Title: Proteins secreted by human HaCaT keratinocytes stimulated with IL-1β versus vehicle

HaCaT is a spontaneously immortalised human skin keratinocyte line. The cells were grown as monolayers and switched to serum-free medium, and the conditioned medium was collected for proteomics. IL-1β is a pro-inflammatory cytokine that signals through the IL-1 receptor to activate NF-κB and drive inflammatory gene expression in keratinocytes. It was one of several stimuli in a study of how the antimicrobial peptide human beta-defensin 2 protects keratinocyte monolayers from the Staphylococcus aureus protease V8.

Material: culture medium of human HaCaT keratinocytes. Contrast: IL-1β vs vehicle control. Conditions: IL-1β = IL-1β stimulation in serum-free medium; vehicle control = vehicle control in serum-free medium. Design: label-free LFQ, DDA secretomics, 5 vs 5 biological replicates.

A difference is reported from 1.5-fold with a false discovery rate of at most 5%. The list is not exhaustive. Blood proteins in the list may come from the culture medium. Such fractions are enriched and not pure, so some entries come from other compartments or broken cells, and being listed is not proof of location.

Of 1294 proteins tested, 26 were higher and 21 lower in “IL-1β” than in “vehicle control”.

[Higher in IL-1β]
- CFB Complement factor B [34x]
- LCN2 Neutrophil gelatinase-associated lipocalin [27x]
- MMP7 Matrilysin [11x]
- SAA1 Serum amyloid A-1 protein [10x]
- C3 Complement C3 [7.8x]
- PI3 Elafin [6.6x]
- INHBA Inhibin beta A chain [4.3x]
- CXCL1 Growth-regulated alpha protein [3.3x]
- GLUL Glutamine synthetase [2.9x]
- AKR1C2 Aldo-keto reductase family 1 member C2 [2.3x]
- IGFBP3 Insulin-like growth factor-binding protein 3 [2.1x]
- GRN Progranulin [1.8x]
- DKK1 Dickkopf-related protein 1 [1.8x]
- NAP1L4 Nucleosome assembly protein 1-like 4 [1.8x]
- EIF3A Eukaryotic translation initiation factor 3 subunit A [1.7x]
- MARCKS Myristoylated alanine-rich C-kinase substrate [1.7x]
- CDV3 Protein CDV3 homolog [1.6x]
- SERBP1 SERPINE1 mRNA-binding protein 1 [1.6x]
- HMGA1 High mobility group protein HMG-I/HMG-Y [1.6x]
- SLPI Antileukoproteinase [1.6x]
- EIF1AX Eukaryotic translation initiation factor 1A, X-chromosomal [1.5x]
- MMP13 Collagenase 3 [1.5x]
- PA2G4 Proliferation-associated protein 2G4 [1.5x]

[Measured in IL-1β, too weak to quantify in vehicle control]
- C1S Complement C1s subcomponent [5/5 replicates]
- C1R Complement C1r subcomponent [5/5 replicates]
- CCL20 C-C motif chemokine 20 [5/5 replicates]

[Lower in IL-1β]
- KLK6 Kallikrein-6 [5x]
- RACGAP1 Rac GTPase-activating protein 1 [4.6x]
- CCDC80 Coiled-coil domain-containing protein 80 [4.6x]
- RAD50 DNA repair protein RAD50 [3.1x]
- ATP5PO ATP synthase peripheral stalk subunit OSCP, mitochondrial [2.9x]
- ANXA5 Annexin A5 [2.6x]
- ATP5ME ATP synthase F(0) complex subunit e, mitochondrial [2.5x]
- KRT4 Keratin, type II cytoskeletal 4 [2.4x]
- VDAC1 Non-selective voltage-gated ion channel VDAC1 [2.1x]
- SEMA3A Semaphorin-3A [2.1x]
- KRT13 Keratin, type I cytoskeletal 13 [1.9x]
- RPL4 Large ribosomal subunit protein uL4 [1.8x]
- RPS3A Small ribosomal subunit protein eS1 [1.8x]
- RPL23 Large ribosomal subunit protein uL14 [1.8x]
- KRT6A Keratin, type II cytoskeletal 6A [1.8x]
- NOTCH1 Neurogenic locus notch homolog protein 1 [1.7x]
- RPS25 Small ribosomal subunit protein eS25 [1.7x]
- GNS N-acetylglucosamine-6-sulfatase [1.6x]
- KRT14 Keratin, type I cytoskeletal 14 [1.5x]
- S100A14 Protein S100-A14 [1.5x]
- H4C1 Histone H4 [1.5x]

The largest increases are classic NF-κB-driven and acute-phase products: complement factor B, C3, lipocalin-2, serum amyloid A1, elafin, the chemokine CXCL1 and the matrix metalloproteinase MMP7. CCL20 and complement C1r and C1s were detected only in the medium of stimulated cells. Conditioned medium also carries intracellular proteins released by damaged or dying cells, so modest drops in ribosomal, mitochondrial and keratin proteins may reflect less leakage from cells rather than changes in secretion.